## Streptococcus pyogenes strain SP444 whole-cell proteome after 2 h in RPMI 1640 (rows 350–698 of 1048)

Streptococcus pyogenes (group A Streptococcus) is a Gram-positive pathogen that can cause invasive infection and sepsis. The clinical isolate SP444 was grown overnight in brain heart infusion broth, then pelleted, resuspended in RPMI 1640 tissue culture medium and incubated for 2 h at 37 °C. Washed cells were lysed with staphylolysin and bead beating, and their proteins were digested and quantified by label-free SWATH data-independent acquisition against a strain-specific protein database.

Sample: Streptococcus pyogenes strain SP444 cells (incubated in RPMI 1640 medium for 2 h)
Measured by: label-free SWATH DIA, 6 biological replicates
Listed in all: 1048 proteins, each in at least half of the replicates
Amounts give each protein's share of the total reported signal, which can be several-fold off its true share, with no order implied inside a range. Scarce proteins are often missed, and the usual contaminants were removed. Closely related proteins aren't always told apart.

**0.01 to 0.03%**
adcR, Transcriptional regulator AdcR
folK, 2-amino-4-hydroxy-6-hydroxymethyldihydropteridine pyrophosphokinase
gyrA, DNA gyrase subunit A
M6_Spy1614, Uncharacterized protein Spy1614
parC, DNA topoisomerase 4 subunit A
pepT, Peptidase T
potA, Spermidine/putrescine import ATP-binding protein PotA
purH, Bifunctional purine biosynthesis protein PurH
tsaD, tRNA N6-adenosine threonylcarbamoyltransferase
WP_000048058.1, 30S ribosomal protein S21
WP_001040189.1, translation initiation factor IF-1
WP_001182060.1, uridine phosphorylase
WP_002982073.1, L-serine ammonia-lyase, iron-sulfur-dependent, subunit alpha
WP_002982075.1, L-serine ammonia-lyase, iron-sulfur-dependent, subunit beta
WP_002982196.1, Holliday junction resolvase RuvX
WP_002982348.1, preprotein translocase subunit SecE
WP_002982624.1, peptide deformylase
WP_002982870.1, 50S ribosomal protein L28
WP_002983142.1, 30S ribosomal protein S18
WP_002983372.1, LytR family transcriptional regulator
WP_002983376.1, HIT family protein
WP_002983379.1, ABC transporter ATP-binding protein
WP_002983505.1, DeoR/GlpR transcriptional regulator
WP_002983569.1, fructose-6-phosphate aldolase
WP_002983603.1, amino acid ABC transporter ATP-binding protein
WP_002983637.1, 3-hydroxybutyrate dehydrogenase
WP_002983671.1, response regulator transcription factor
WP_002983810.1, YfcC family protein
WP_002983907.1, arginine repressor
WP_002983909.1, DNA repair protein RecN
WP_002983930.1, transcription repressor NadR
WP_002984216.1, D-alanine--poly(phosphoribitol) ligase subunit DltC
WP_002984219.1, D-alanyl-lipoteichoic acid biosynthesis protein DltD
WP_002984473.1, DUF2273 domain-containing protein
WP_002984480.1, GntR family transcriptional regulator
WP_002984509.1, phosphate ABC transporter ATP-binding protein
WP_002984600.1, hypothetical protein
WP_002984696.1, GTP pyrophosphokinase family protein
WP_002984857.1, YbbR-like domain-containing protein
WP_002985031.1, N-acetylmuramidase
WP_002985067.1, hypothetical protein
WP_002985151.1, 50S ribosomal protein L35
WP_002985176.1, ABC transporter ATP-binding protein
WP_002985236.1, F0F1 ATP synthase subunit gamma
WP_002985906.1, glutamate racemase
WP_002985908.1, YneF family protein
WP_002985956.1, LemA family protein
WP_002985961.1, TrkA family potassium uptake protein
WP_002986419.1, V-type ATP synthase subunit B
WP_002986446.1, RidA family protein
WP_002986618.1, preprotein translocase subunit SecY
WP_002988233.1, formate C-acetyltransferase
WP_002988467.1, Fic family protein
WP_002988594.1, MarR family transcriptional regulator
WP_002988620.1, acetyl-CoA carboxylase biotin carboxyl carrier protein
WP_002988848.1, Cof-type HAD-IIB family hydrolase
WP_002989018.1, hypothetical protein
WP_002989125.1, DegV family protein
WP_002989678.1, tRNA pseudouridine(55) synthase TruB
WP_002989726.1, hypothetical protein
WP_002989802.1, thymidine kinase
WP_002989931.1, PTS mannose/fructose/sorbose transporter family subunit IID
WP_002990194.1, DegV family protein
WP_002990429.1, ABC transporter ATP-binding protein
WP_002990673.1, cell wall metabolism sensor histidine kinase VicK
WP_002990844.1, DUF2829 domain-containing protein
WP_002990967.1, rRNA pseudouridine synthase
WP_002992061.1, ribulose-phosphate 3-epimerase
WP_002992097.1, glycerol dehydrogenase
WP_002992349.1, exodeoxyribonuclease VII large subunit
WP_002993124.1, NAD(+) kinase
WP_002993627.1, ABC transporter ATP-binding protein
WP_002993702.1, bifunctional (p)ppGpp synthetase/guanosine-3',5'-bis(diphosphate) 3'-pyrophosphohydrolase
WP_002993896.1, phosphate ABC transporter substrate-binding protein PstS family protein
WP_002994306.1, heavy-metal-associated domain-containing protein
WP_002995339.1, UDP-N-acetylenolpyruvoylglucosamine reductase
WP_002995768.1, oligoendopeptidase F
WP_003049699.1, ribosome silencing factor
WP_003060952.1, 16S rRNA (adenine(1518)-N(6)/adenine(1519)-N(6))-dimethyltransferase RsmA
WP_009880369.1, uracil-DNA glycosylase family protein
WP_009880813.1, 30S ribosome-binding factor RbfA
WP_009881223.1, ribonuclease Z
WP_010921794.1, tyrosine--tRNA ligase
WP_010921967.1, PhoH family protein
WP_010922191.1
WP_010922653.1, TIGR01440 family protein
WP_010922667.1, 23S rRNA (guanosine(2251)-2'-O)-methyltransferase RlmB
WP_010922721.1, streptodornase B
WP_011017334.1, ABC transporter permease
WP_011017707.1, ABC transporter ATP-binding protein
WP_011017736.1, polysaccharide deacetylase family protein
WP_011017933.1, class 1b ribonucleoside-diphosphate reductase subunit beta
WP_011018073.1, DEAD/DEAH box helicase
WP_011054348.1, LTA synthase family protein
WP_011184414.1, YihA family ribosome biogenesis GTP-binding protein
WP_011284677.1, glutathione-disulfide reductase
WP_011528127.1, chromosomal replication initiator protein DnaA
WP_011528147.1, alcohol dehydrogenase AdhP
WP_011528159.1, penicillin-binding protein
WP_011528168.1, DUF4479 domain-containing protein
WP_011528174.1, isopeptide-forming domain-containing fimbrial protein
WP_011528204.1, ABC transporter permease subunit
WP_011528205.1, DNA polymerase I
WP_011528208.1, tRNA guanosine(34) transglycosylase Tgt
WP_011528209.1, MBL fold metallo-hydrolase
WP_011528225.1, N-acetylmannosamine-6-phosphate 2-epimerase
WP_011528231.1, N-acetylneuraminate lyase
WP_011528237.1, DNA recombination protein RmuC
WP_011528275.1, membrane protein insertase YidC
WP_011528296.1, copper homeostasis protein CutC
WP_011528327.1, DNA translocase FtsK
WP_011528355.1, DUF853 domain-containing protein
WP_011528357.1, ribonuclease R
WP_011528370.1, PTS-dependent dihydroxyacetone kinase phosphotransferase subunit DhaM
WP_011528441.1, SIS domain-containing protein
WP_011528442.1, bifunctional oligoribonuclease/PAP phosphatase NrnA
WP_011528446.1, DNA topoisomerase (ATP-hydrolyzing) subunit B
WP_011528457.1, NAD-dependent DNA ligase LigA
WP_011528458.1, diacylglycerol kinase family lipid kinase
WP_011528461.1, phenylalanine--tRNA ligase subunit alpha
WP_011528475.1, alpha-L-Rha alpha-1,3-L-rhamnosyltransferase
WP_011528488.1, tRNA 4-thiouridine(8) synthase ThiI
WP_011528508.1, ABC-F family ATP-binding cassette domain-containing protein
WP_011528526.1, uracil-DNA glycosylase
WP_011528527.1, dihydroorotase
WP_011528528.1, DNA topoisomerase IV subunit B
WP_011528532.1, DUF2969 domain-containing protein
WP_011528592.1, PTS sugar transporter subunit IIA
WP_011528622.1, NADP-dependent malic enzyme
WP_011528644.1, type I DNA topoisomerase
WP_011528658.1, citrate (pro-3S)-lyase subunit beta
WP_011528662.1, [citrate (pro-3S)-lyase] ligase
WP_011528694.1, amino acid ABC transporter ATP-binding protein
WP_011528696.1, signal peptidase I
WP_011528712.1, excinuclease ABC subunit B
WP_011528732.1, 23S rRNA (uracil(1939)-C(5))-methyltransferase RlmD
WP_011528763.1, tRNA preQ1(34) S-adenosylmethionine ribosyltransferase-isomerase QueA
WP_011528773.1, D-alanine--D-alanine ligase
WP_011528814.1, UDP-N-acetylmuramoyl-L-alanine--D-glutamate ligase
WP_011528815.1, rhodanese-like domain-containing protein
WP_011528863.1, class I SAM-dependent RNA methyltransferase
WP_011528881.1, type 1 glycerol-3-phosphate oxidase
WP_011528895.1, alpha/beta hydrolase
WP_011528907.1, ketoacyl-ACP synthase III
WP_011528909.1, histidine phosphatase family protein
WP_011528914.1, pyridoxal phosphate-dependent aminotransferase
WP_011528940.1, DUF1129 domain-containing protein
WP_011528952.1, peptidase
WP_011528953.1, Xaa-Pro dipeptidyl-peptidase
WP_011529003.1, galactose-6-phosphate isomerase subunit LacB
WP_011529004.1, galactose-6-phosphate isomerase subunit LacA
WP_011529005.1, DeoR/GlpR transcriptional regulator
WP_011529012.1, cysteine--tRNA ligase
WP_011529015.1, SseB family protein
WP_011529017.1, transaldolase
WP_011529023.1, PolC-type DNA polymerase III
WP_011529024.1, RIP metalloprotease RseP
WP_011529033.1, streptokinase
WP_011529038.1, PTS glucose transporter subunit IIABC
WP_011529096.1, anaerobic ribonucleoside-triphosphate reductase
WP_011529142.1, helix-turn-helix domain-containing protein
WP_011529149.1, tryptophan--tRNA ligase
WP_011889195.1, peptidylprolyl isomerase PrsA
WP_014407840.1, type I restriction-modification system subunit M
WP_021299019.1, 3-dehydroquinate synthase
WP_021299031.1, endonuclease MutS2
WP_021299039.1, transcription antitermination factor NusB
WP_021299057.1, ammonia-dependent NAD(+) synthetase
WP_021299064.1, N-acetylglucosamine-6-phosphate deacetylase
WP_021299123.1, C69 family dipeptidase
WP_021299190.1, dTMP kinase
WP_021299194.1, exodeoxyribonuclease III
WP_021299274.1, methylenetetrahydrofolate--tRNA-(uracil(54)-C(5))-methyltransferase (FADH(2)-oxidizing) TrmFO
WP_021299281.1, 50S ribosomal protein L11 methyltransferase
WP_021299293.1, transcription elongation factor GreA
WP_021299315.1, Nif3-like dinuclear metal center hexameric protein
WP_021299343.1, phospho-sugar mutase
WP_021299349.1, ABC transporter ATP-binding protein
WP_021299420.1, tRNA dihydrouridine synthase DusB
WP_021299445.1, bifunctional acetaldehyde-CoA/alcohol dehydrogenase
WP_042769835.1, ABC transporter substrate-binding protein/permease
WP_044555075.1, N-acetyltransferase
WP_044555076.1, ABC transporter ATP-binding protein
WP_044555083.1, CBS domain-containing protein
WP_060388498.1, S8 family serine peptidase
WP_060388521.1, phosphopantothenoylcysteine decarboxylase
WP_060388532.1, tagatose-bisphosphate aldolase
WP_076634186.1, TatD family deoxyribonuclease
WP_079891227.1, cholesterol-dependent cytolysin streptolysin O
WP_079891238.1, Mur ligase family protein
WP_080472329.1, copper-translocating P-type ATPase
WP_121158069.1, fibronectin-binding protein SfbI
WP_146707961.1, glutamine-hydrolyzing carbamoyl-phosphate synthase small subunit

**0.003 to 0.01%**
purM, Phosphoribosylformylglycinamidine cyclo-ligase
WP_000868345.1, 50S ribosomal protein L36
WP_002982066.1, energy-coupling factor transporter ATPase
WP_002982334.1, hypothetical protein
WP_002982442.1, hypothetical protein
WP_002982644.1, PTS sugar transporter subunit IIB
WP_002982895.1, MerR family transcriptional regulator
WP_002983147.1, magnesium transporter CorA family protein
WP_002983321.1, enoyl-CoA hydratase
WP_002983550.1, DUF896 family protein
WP_002983552.1, hypothetical protein
WP_002983817.1, aspartate--ammonia ligase
WP_002983819.1, 16S rRNA (guanine(966)-N(2))-methyltransferase RsmD
WP_002983824.1, PDZ domain-containing protein
WP_002983891.1, deoxyribodipyrimidine photo-lyase
WP_002984060.1, uridine kinase
WP_002984519.1, response regulator transcription factor
WP_002984677.1, xanthine phosphoribosyltransferase
WP_002984704.1, cysteine desulfurase
WP_002984738.1, ABC transporter substrate-binding protein
WP_002984860.1, glutamine amidotransferase
WP_002984878.1, hypothetical protein
WP_002984879.1, AI-2E family transporter
WP_002984880.1, 8-oxo-dGTP diphosphatase
WP_002984893.1, SDR family oxidoreductase
WP_002985072.1, KH domain-containing protein
WP_002985233.1, F0F1 ATP synthase subunit epsilon
WP_002985472.1, RpiB/LacA/LacB family sugar-phosphate isomerase
WP_002985641.1, MBL fold metallo-hydrolase
WP_002985678.1, glycosyltransferase family 4 protein
WP_002985748.1, rRNA maturation RNase YbeY
WP_002985785.1, metal-dependent transcriptional regulator
WP_002985838.1, DNA replication initiation control protein YabA
WP_002985941.1, transcriptional repressor NrdR
WP_002985946.1, HAMP domain-containing histidine kinase
WP_002985953.1, zinc metalloprotease HtpX
WP_002986527.1, pyrroline-5-carboxylate reductase
WP_002986671.1, membrane protein
WP_002986689.1, 5-(carboxyamino)imidazole ribonucleotide mutase
WP_002987746.1, type Z 30S ribosomal protein S14
WP_002988207.1, helix-turn-helix transcriptional regulator
WP_002988561.1, Asp-tRNA(Asn)/Glu-tRNA(Gln) amidotransferase subunit GatC
WP_002988898.1, penicillin-binding protein
WP_002988920.1, amino acid permease
WP_002989000.1, extracellular solute-binding protein
WP_002989254.1, DEAD/DEAH box helicase
WP_002989664.1, ABC transporter ATP-binding protein
WP_002989699.1, class I SAM-dependent methyltransferase
WP_002989808.1, GMP reductase
WP_002989969.1, TIGR00159 family protein
WP_002990104.1, tRNA (adenine-N(1))-methyltransferase
WP_002990215.1, DeoR/GlpR transcriptional regulator
WP_002990235.1, FtsX-like permease family protein
WP_002990551.1, DUF4430 domain-containing protein
WP_002990829.1, NUDIX hydrolase
WP_002991091.1, nicotinate-nucleotide adenylyltransferase
WP_002991405.1, hypothetical protein
WP_002991935.1, RNA-binding transcriptional accessory protein
WP_002992182.1, competence/damage-inducible protein A
WP_002992186.1, Holliday junction branch migration protein RuvA
WP_002993251.1, hypothetical protein
WP_002994282.1, hypothetical protein
WP_002994772.1, ribosome maturation factor RimM
WP_002994809.1, LacI family transcriptional regulator
WP_002995221.1, LacI family transcriptional regulator
WP_003055753.1, HD domain-containing protein
WP_009880445.1, LLM class flavin-dependent oxidoreductase
WP_009880718.1, hypothetical protein
WP_009880881.1, histidine phosphatase family protein
WP_010922169.1, type 2 isopentenyl-diphosphate Delta-isomerase
WP_010922607.1, Cof-type HAD-IIB family hydrolase
WP_010922683.1, isoprenyl transferase
WP_011017221.1, aminoacyl-tRNA hydrolase
WP_011017223.1, RNA-binding S4 domain-containing protein
WP_011017561.1, YvcK family protein
WP_011017804.1, phosphopantothenate--cysteine ligase
WP_011018009.1, DUF1027 domain-containing protein
WP_011018197.1, aquaporin family protein
WP_011054108.1, metal ABC transporter ATP-binding protein
WP_011054355.1, RluA family pseudouridine synthase
WP_011184336.1, PTS system mannose/fructose/N-acetylgalactosamine-transporter subunit IIB
WP_011184455.1, ABC-F family ATP-binding cassette domain-containing protein
WP_011285226.1, efflux RND transporter periplasmic adaptor subunit
WP_011528166.1, glutamyl aminopeptidase
WP_011528170.1, Hsp33 family molecular chaperone HslO
WP_011528223.1, membrane protein insertase YidC
WP_011528250.1, cysteine desulfurase
WP_011528272.1, hypothetical protein
WP_011528273.1, endolytic transglycosylase MltG
WP_011528278.1, CBS domain-containing protein
WP_011528323.1, 5'-methylthioadenosine/adenosylhomocysteine nucleosidase
WP_011528329.1, S1 RNA-binding domain-containing protein
WP_011528376.1, chromosome segregation protein SMC
WP_011528395.1, Cof-type HAD-IIB family hydrolase
WP_011528413.1, aminoacyltransferase
WP_011528424.1, gluconate 5-dehydrogenase
WP_011528437.1, zinc ABC transporter substrate-binding protein AdcA
WP_011528465.1, ABC transporter permease
WP_011528473.1, DUF1972 domain-containing protein
WP_011528476.1, sulfatase-like hydrolase/transferase
WP_011528489.1, CapA family protein
WP_011528496.1, leucine-rich repeat protein
WP_011528523.1, amidase
WP_011528582.1, TIGR01457 family HAD-type hydrolase
WP_011528643.1, diacylglycerol kinase family lipid kinase
WP_011528659.1, citrate lyase subunit alpha
WP_011528684.1, DUF2130 domain-containing protein
WP_011528690.1, DNA helicase PcrA
WP_011528692.1, hypothetical protein
WP_011528693.1, amino acid ABC transporter substrate-binding protein
WP_011528739.1, UDP-N-acetylglucosamine 1-carboxyvinyltransferase
WP_011528746.1, polysaccharide deacetylase family protein
WP_011528769.1, 1-acyl-sn-glycerol-3-phosphate acyltransferase
WP_011528808.1, NUDIX hydrolase
WP_011528844.1, hyaluronidase
WP_011528846.1, alpha-mannosidase
WP_011528882.1, glycerol kinase GlpK
WP_011528899.1, DUF956 family protein
WP_011528929.1, alanine racemase
WP_011528934.1, PTS beta-glucoside transporter subunit IIBCA
WP_011528951.1, serine hydrolase
WP_011528957.1, deoxyribose-phosphate aldolase
WP_011528966.1, type I restriction endonuclease subunit R
WP_011529036.1, class Ib ribonucleoside-diphosphate reductase assembly flavoprotein NrdI
WP_011529064.1, CHAP domain-containing protein
WP_011529071.1, hypothetical protein
WP_011529089.1, alpha,alpha-phosphotrehalase
WP_011529101.1, helix-turn-helix transcriptional regulator
WP_021299027.1, tRNA (adenosine(37)-N6)-threonylcarbamoyltransferase complex dimerization subunit type 1 TsaB
WP_021299042.1, glycoside hydrolase family 32 protein
WP_021299068.1, primosomal protein N'
WP_021299082.1, glutamate-5-semialdehyde dehydrogenase
WP_021299088.1, DegV family protein
WP_021299111.1, DHH family phosphoesterase
WP_021299132.1, DNA mismatch repair endonuclease MutL
WP_021299166.1, cysteine desulfurase
WP_021299176.1, GntR family transcriptional regulator
WP_021299177.1, bifunctional biotin--[acetyl-CoA-carboxylase] synthetase/biotin operon repressor
WP_021299185.1, DNA polymerase III subunit gamma/tau
WP_021299260.1, serine hydroxymethyltransferase
WP_021299299.1, alpha-glucosidase
WP_021299341.1, UDP-N-acetylglucosamine--N-acetylmuramyl-(pentapeptide) pyrophosphoryl-undecaprenol N-acetylglucosamine transferase
WP_021299353.1, amino acid ABC transporter ATP-binding protein
WP_021299355.1, SEC10/PgrA surface exclusion domain-containing protein
WP_021299380.1, bifunctional UDP-N-acetylglucosamine diphosphorylase/glucosamine-1-phosphate N-acetyltransferase GlmU
WP_021299438.1, trans-acting positive regulator
WP_021299446.1, ATP-binding protein
WP_044555074.1, Gfo/Idh/MocA family oxidoreductase
WP_060388491.1, phosphoribosylformylglycinamidine synthase
WP_060388520.1, glycine cleavage system protein H
WP_060388525.1, DNA polymerase III subunit alpha
WP_060388545.1, penicillin-binding protein
WP_079891243.1, 3-phosphoshikimate 1-carboxyvinyltransferase
WP_146707952.1, ABC transporter ATP-binding protein
WP_146707955.1, ribosome biogenesis GTPase YqeH
WP_146707967.1, S8 family serine peptidase